== Rattus norvegicus Aldh8a1 (2-aminomuconic semialdehyde dehydrogenase) ==

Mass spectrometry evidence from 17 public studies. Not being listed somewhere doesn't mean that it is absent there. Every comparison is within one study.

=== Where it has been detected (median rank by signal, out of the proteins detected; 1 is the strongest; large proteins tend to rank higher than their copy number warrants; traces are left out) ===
• primary hepatocytes — #49 of 2200 (1 study)
• kidney — #100 of 6200 (4 studies, 92 to 140)
• liver — #120 of 3500 (9 studies, middle half 68 to 120)
• kidney tubules — #240 of 5900 (1 study)
• urine — #180 of 1900 (1 study)
• liver microtissues — #240 of 880 (1 study)
• glomerulus — #660 of 6200 (1 study)

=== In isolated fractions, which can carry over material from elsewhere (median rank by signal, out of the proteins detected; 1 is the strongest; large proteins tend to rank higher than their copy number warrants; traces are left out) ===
• outer renal cortex, depleted of abundant proteins — #74 of 1500 (1 study)
• juxtamedullary renal cortex, depleted of abundant proteins — #78 of 1500 (1 study)
• liver, microsomes — #410 of 5400 (1 study)
• primary hepatocytes, culture medium — #210 of 720 (1 study)

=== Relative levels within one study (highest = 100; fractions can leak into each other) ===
• kidney 100

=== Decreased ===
• pork protein diet vs casein diet — liver of male Sprague-Dawley rats — 1.8x (n=10)

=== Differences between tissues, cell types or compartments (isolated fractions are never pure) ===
• brain vs liver — Rattus norvegicus — quantified only in liver (n=3)
• tubules vs glomeruli, after ex vivo perifusion — Rattus norvegicus — 5.4x higher (n=3)
• lung vs kidney — Rattus norvegicus — quantified only in kidney (n=4)
• testis vs kidney — Rattus norvegicus — quantified only in kidney (n=4)
• testis vs liver — Rattus norvegicus — quantified only in liver (n=3)